Title: GOLGA1 (Golgin subfamily A member 1), Homo sapiens (entries 1 to 170 of 341)

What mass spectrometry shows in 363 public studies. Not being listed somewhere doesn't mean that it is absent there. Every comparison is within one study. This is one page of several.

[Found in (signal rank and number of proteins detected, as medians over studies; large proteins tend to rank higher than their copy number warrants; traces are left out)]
soleus muscle  rank 560 of 5800 (1 study)
nasal epithelium ALI culture  rank 640 of 4300 (1 study)
nasal epithelium ALI culture (Homo sapiens with Severe acute respiratory syndrome coronavirus 2)  rank 660 of 4300 (1 study)
DU145 cells  rank 850 of 6000 (1 study)
MCF7 and T47D cells  rank 980 of 7400 (1 study)
epithelium overlying fibroblastic foci  rank 620 of 2500 (1 study)
foreskin fibroblasts  rank 1200 of 7200 (1 study)
osteoblasts  rank 1400 of 7100 (1 study)
KM12C cells  rank 1400 of 6800 (1 study)
mammary xenograft tumor (Homo sapiens with Mus musculus)  rank 1600 of 8100 (1 study)
1BR3-hTERT cells  rank 1500 of 7400 (1 study)
KM12SM cells  rank 1500 of 6700 (1 study)
fibroblasts (Homo sapiens with Human betaherpesvirus 5)  rank 1600 of 6900 (1 study)
HFFF-TERT fibroblasts (Homo sapiens with Human betaherpesvirus 5)  rank 1600 of 7000 (2 studies, 1500 to 1800)
urothelial cells (Homo sapiens with BK polyomavirus)  rank 1700 of 7500 (1 study)
Ewing sarcoma cells  rank 1700 of 7300 (1 study)
A-498 cells  rank 1800 of 7400 (1 study)
urothelial cells  rank 1800 of 7500 (1 study)
cervical squamous cell carcinoma cells  rank 1700 of 6300 (1 study)
DAOY cells  rank 1800 of 7000 (1 study)
testis  rank 1700 of 5700 (1 study)
renal proximal tubular epithelial cells  rank 1900 of 7500 (1 study)
1321N1 cells  rank 2300 of 11000 (1 study)
A549 cells (Homo sapiens with Simian adenovirus Y25 with Severe acute respiratory syndrome coronavirus 2)  rank 1800 of 6400 (1 study)
ARPE-19 cells  rank 2000 of 8300 (1 study)
K029A cells  rank 1900 of 6600 (1 study)
renal proximal tubular epithelial cells (Homo sapiens with BK polyomavirus)  rank 2000 of 7500 (1 study)
MO3.13 cells  rank 970 of 1700 (1 study)
valve interstitial cells  rank 2100 of 7600 (1 study)
Hs 578T cells  rank 1800 of 5500 (1 study)
BT-20 cells  rank 2300 of 8100 (1 study)
osteosarcoma cells  rank 2200 of 7100 (1 study)
A549-hACE2 cells  rank 2100 of 6700 (1 study)
giant cell tumor of bone cells  rank 2200 of 7000 (1 study)
A549-hACE2 cells (Homo sapiens with Severe acute respiratory syndrome coronavirus 2)  rank 2100 of 6700 (1 study)
mesenchymal stem cells  rank 2200 of 6900 (2 studies, 890 to 3500)
melanoma  rank 2300 of 7400 (2 studies)
T47D cells  rank 2000 of 5300 (4 studies, 1300 to 3000)
N/TERT-1 keratinocytes  rank 2300 of 6900 (1 study)
RERF-LC-KJ cells  rank 1600 of 3300 (1 study)
bone marrow mesenchymal stem cells  rank 2100 of 5500 (2 studies, 1500 to 2700)
A549 cells (Homo sapiens with Human adenovirus C serotype 5)  rank 2100 of 5600 (1 study)
kidney tubular epithelial cells  rank 2700 of 9200 (1 study)
UPMM3 cells  rank 1600 of 3200 (1 study)
SW620 cells  rank 2400 of 6800 (1 study)
MCF-7 cells  rank 2300 of 6400 (20 studies, middle half 1900 to 3300)
fibroblasts (Homo sapiens with Murine respirovirus)  rank 2500 of 7300 (1 study)
NUGC-4 cells  rank 1400 of 2300 (1 study)
LNCaP AI cells  rank 2400 of 6700 (1 study)
fibroblasts (Homo sapiens with human cytomegalovirus)  rank 2400 of 6600 (1 study)
MNT-1 cells  rank 2200 of 5800 (2 studies, 1000 to 3500)
prostate cancer cells  rank 2700 of 8400 (2 studies, 610 to 4800)
BT-549 cells  rank 2500 of 7000 (3 studies, 2100 to 2500)
EA.hy926 cells  rank 2700 of 7900 (2 studies, 1500 to 3900)
LNCaP cells  rank 2400 of 6000 (7 studies, 580 to 5400)
glioblastoma cells  rank 2800 of 8700 (2 studies, 2200 to 3500)
HCCLM3 cells  rank 2300 of 5800 (1 study)
iPSC-derived astrocytes  rank 2500 of 6800 (2 studies, 2500 to 2600)
MEL202 R625G-DEG cells  rank 2700 of 7900 (1 study)
HFFF-TERT fibroblasts  rank 2600 of 6900 (2 studies, 2200 to 3000)
LS180 cells  rank 3300 of 11000 (1 study)
fibroblasts  rank 2700 of 7300 (3 studies, 2500 to 3600)
SK-MEL-28 cells  rank 3300 of 11000 (1 study)
HFFF-TERT fibroblasts (Homo sapiens with Vaccinia virus)  rank 2700 of 6900 (2 studies, 2300 to 3000)
A549-ACE2 cells (Homo sapiens with Severe acute respiratory syndrome coronavirus 2)  rank 2500 of 6000 (2 studies, 1600 to 3400)
proximal tubular epithelial cells  rank 2600 of 6400 (1 study)
A549-ACE2 cells  rank 2500 of 6000 (2 studies, 1500 to 3500)
pericytes (Homo sapiens with Human immunodeficiency virus 1 with Severe acute respiratory syndrome coronavirus 2)  rank 2700 of 6500 (1 study)
WM239A cells  rank 2800 of 7200 (1 study)
pericytes (Homo sapiens with Severe acute respiratory syndrome coronavirus 2)  rank 2700 of 6500 (1 study)
MRC-5 cells (Homo sapiens with Simian adenovirus Y25 with Severe acute respiratory syndrome coronavirus 2)  rank 2600 of 5900 (1 study)
MRC-5 cells  rank 2600 of 5900 (1 study)
esophagus  rank 2600 of 6000 (1 study)
RKO cells  rank 2700 of 6500 (6 studies, 1300 to 3400)
LM2 cells  rank 2900 of 7400 (1 study)
lung microvascular endothelial cells  rank 2300 of 4600 (1 study)
LS1034 cells  rank 3000 of 7900 (1 study)
A375 cells  rank 2700 of 6200 (7 studies, 1600 to 4700)
coronary artery smooth muscle cells  rank 2100 of 4000 (1 study)
BJ-5ta cells  rank 2700 of 6400 (1 study)
BJ fibroblasts  rank 1700 of 2500 (1 study)
hTERT RPE-1 cells  rank 3100 of 7800 (2 studies, 2000 to 4100)
HaCaT cells  rank 2900 of 7100 (4 studies, 1200 to 5000)
embryoid bodies  rank 3000 of 7200 (1 study)
A549 cells (Homo sapiens with Influenza A virus)  rank 3000 of 7100 (4 studies, 990 to 3900)
BT-474 cells  rank 2800 of 6100 (3 studies, 1700 to 3900)
luminal progenitor cells  rank 2800 of 5800 (1 study)
skin fibroblasts  rank 2700 of 5700 (3 studies, 2600 to 2900)
colon goblet cells  rank 3000 of 6800 (1 study)
EBC-1 cells  rank 2600 of 5000 (2 studies, 1400 to 3700)
A549 cells  rank 3100 of 7300 (18 studies, middle half 2500 to 3800)
U-87 MG cells  rank 3300 of 7900 (2 studies, 2700 to 3900)
pericytes  rank 3000 of 6500 (1 study)
HFFF2 cells (Homo sapiens with Human betaherpesvirus 5)  rank 3000 of 6800 (1 study)
GAMG cells  rank 3100 of 7000 (2 studies, 3000 to 3200)
cultured breast cell line  rank 3100 of 6900 (1 study)
MDA-MB-468 cells  rank 3900 of 11000 (1 study)
HFF-1 cells (Homo sapiens with Human betaherpesvirus 5)  rank 2700 of 5100 (1 study)
A549 cells (Homo sapiens with Influenza B virus)  rank 2800 of 5300 (1 study)
MD55A3 cells  rank 3400 of 7700 (1 study)
SQ20B cells  rank 2200 of 3200 (1 study)
HEK293T cells (Homo sapiens with Severe acute respiratory syndrome coronavirus 2)  rank 2800 of 5200 (1 study)
mesangial cells  rank 3200 of 6800 (1 study)
NB1 cells  rank 3600 of 8300 (2 studies, 1600 to 5500)
HFFF-TERT fibroblasts (Homo sapiens with human cytomegalovirus)  rank 3000 of 5800 (1 study)
HaCaT cells (Homo sapiens with Human alphaherpesvirus 1)  rank 3000 of 5800 (1 study)
cancer-associated fibroblasts  rank 3100 of 6400 (1 study)
induced neurons  rank 3600 of 8100 (2 studies, 2500 to 4600)
dermal fibroblasts  rank 3100 of 6200 (4 studies, 2300 to 4100)
Huh7 cells  rank 3400 of 7600 (7 studies, 2700 to 4500)
Panc 10.05 cells  rank 2900 of 5500 (1 study)
U251 cells  rank 2900 of 5400 (1 study)
Huh7 cells (Homo sapiens with SARS coronavirus)  rank 3200 of 6500 (1 study)
22Rv1 cells  rank 2900 of 5200 (3 studies, 2100 to 3600)
Calu-3 cells (Homo sapiens with Severe acute respiratory syndrome coronavirus 2)  rank 3500 of 7500 (2 studies, 1800 to 5200)
SCC13 cells  rank 2700 of 4400 (1 study)
prostate cancer organoids  rank 3400 of 7100 (1 study)
KYSE-270 cells  rank 3700 of 8300 (1 study)
HT-1080 cells  rank 3800 of 8500 (2 studies, 2900 to 4600)
dental pulp stem cells  rank 2700 of 4400 (1 study)
MIA PaCa-2 cells  rank 3400 of 6800 (5 studies, 2400 to 5400)
VCaP cells  rank 3300 of 6300 (2 studies, 3200 to 3300)
HFFF2 cells  rank 3400 of 6700 (1 study)
KM12L4a cells  rank 3100 of 5600 (1 study)
synovial membrane  rank 3400 of 7000 (1 study)
SNU-387 cells  rank 3300 of 6300 (2 studies, 2000 to 4600)
granulosa cells  rank 3000 of 5200 (2 studies, 2600 to 3400)
GSC456 glioblastoma stem cells  rank 3500 of 7000 (1 study)
keratinocytes  rank 2700 of 4300 (1 study)
aortic endothelial cells  rank 3800 of 8600 (1 study)
kidney endothelial cells  rank 3800 of 8500 (1 study)
HEK293 cells  rank 3600 of 7500 (9 studies, middle half 3000 to 5200)
pancreatic neuroendocrine neoplasm  rank 3500 of 7000 (1 study)
LX-2 cells  rank 3600 of 7300 (2 studies, 2700 to 4500)
SCaBER cells  rank 3100 of 5400 (1 study)
brain endothelial cells  rank 3900 of 8500 (1 study)
cultured adipocytes  rank 3300 of 6000 (1 study)
HCT116 cells  rank 3700 of 7400 (9 studies, middle half 3200 to 3900)
HepG2 cells  rank 3700 of 7400 (14 studies, middle half 3300 to 4000)
liver  rank 3500 of 6500 (4 studies, 2500 to 4300)
MDA-MB-231 cells  rank 3500 of 6800 (10 studies, middle half 2700 to 4500)
Huh7 cells (Homo sapiens with MERS coronavirus)  rank 3500 of 6900 (1 study)
medulloblastoma  rank 3600 of 7200 (1 study)
colon  rank 3000 of 4800 (1 study)
breast  rank 3700 of 7300 (1 study)
SW480 cells  rank 3600 of 6900 (5 studies, 2300 to 6300)
retinal pigment epithelium  rank 3600 of 7100 (1 study)
BLM cells  rank 3800 of 7700 (1 study)
pancreatic tumor  rank 3900 of 8200 (2 studies, 3100 to 4800)
transplanted colon organoids  rank 3000 of 4700 (1 study)
liver endothelial cells  rank 4000 of 8400 (1 study)
lung  rank 4300 of 9800 (2 studies, 3400 to 5300)
lung endothelial cells  rank 4100 of 8500 (1 study)
cultured cancer cells  rank 4000 of 8300 (1 study)
TIG-3 cells  rank 3600 of 6700 (1 study)
HSMM-C3 cells  rank 2800 of 4100 (1 study)
HFF-1 cells  rank 3700 of 7200 (2 studies, 2800 to 4700)
lentoid bodies  rank 4100 of 8700 (1 study)
dermal microvascular endothelial cells  rank 3600 of 6500 (1 study)
cardiac endothelial cells  rank 4100 of 8400 (1 study)
OV231 cells  rank 3800 of 7200 (1 study)
AsPC-1 cells  rank 3700 of 6700 (1 study)
HEK293T cells  rank 3400 of 5800 (5 studies, 2400 to 6100)
HUVEC  rank 4100 of 8500 (3 studies, 4100 to 5100)
PNT1A cells  rank 3300 of 5300 (1 study)
bone marrow mesenchymal stromal cells  rank 3500 of 5800 (1 study)
KM12 cells  rank 3700 of 6700 (1 study)
blood outgrowth endothelial cells  rank 4200 of 8300 (1 study)
SNU-423 cells  rank 3700 of 6600 (1 study)
iPSC-derived neural cells  rank 4200 of 8300 (1 study)